**Antitermination NusB domain-containing protein (At4g26370), Arabidopsis thaliana [AT4G26370]**

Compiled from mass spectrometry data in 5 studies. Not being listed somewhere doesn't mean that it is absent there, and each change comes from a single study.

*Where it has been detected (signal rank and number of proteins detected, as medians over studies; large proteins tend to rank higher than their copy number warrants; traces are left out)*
* seedling [rank 3000 of 6100 (1 study)]
* whole plant [rank 2900 of 4600 (3 studies, 2600 to 3300)]

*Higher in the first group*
* clpc1 mutant vs wild type — seedlings of Arabidopsis thaliana Col-0 — 2.5× (n=3)
* gun1-101 clpc1 double mutant (20 days) vs wild type (11 days) — seedlings of Arabidopsis thaliana Col-0 — 2.7× (n=3)

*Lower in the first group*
* carbon starvation vs control with carbon — Arabidopsis thaliana Col-0 plants — 4.7× (n=4)
* nitrogen starvation vs control with nitrogen — Arabidopsis thaliana Col-0 plants — 4.2× (n=4)
* carbon starvation vs control with carbon, in atg5 knockout — Arabidopsis thaliana plants — 12× (n=4)
* carbon starvation vs control with carbon, in atg7 knockout — Arabidopsis thaliana plants — 7× (n=4); this study has 3 more such comparisons